SAUSA300_0717 – ribonucleoside-diphosphate reductase in Staphylococcus aureus

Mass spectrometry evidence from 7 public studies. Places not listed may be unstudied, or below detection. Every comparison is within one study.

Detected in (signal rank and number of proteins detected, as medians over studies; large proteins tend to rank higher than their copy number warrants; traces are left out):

- cultured cells; rank 250 of 1400 (7 studies, 160 to 460)

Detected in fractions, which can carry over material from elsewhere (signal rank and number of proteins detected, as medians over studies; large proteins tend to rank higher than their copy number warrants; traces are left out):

- cultured cells, culture medium; rank 210 of 1400 (1 study)

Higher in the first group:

- growth in milk vs growth on bovine serum, in Staphylococcus aureus JE2 (MRSA) cultures grown on agar: 3.4-fold (n=5)

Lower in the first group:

- 6 µM L15 (5 h) vs DMSO, in Staphylococcus aureus USA300 Lac (JE2) cells: 1.8-fold (n=4)
- 16 h vs 3 h of growth, in cells of Staphylococcus aureus USA300 LAC grown in TSB: 2-fold (n=4)
- 16 h vs 3 h of growth, in secreted proteins from Staphylococcus aureus USA300 LAC cultures grown in TSB: 3.8-fold (n=4)
- growth on bovine serum vs growth on BHI, in Staphylococcus aureus JE2 (MRSA) cultures grown on agar: 2.3-fold (n=5)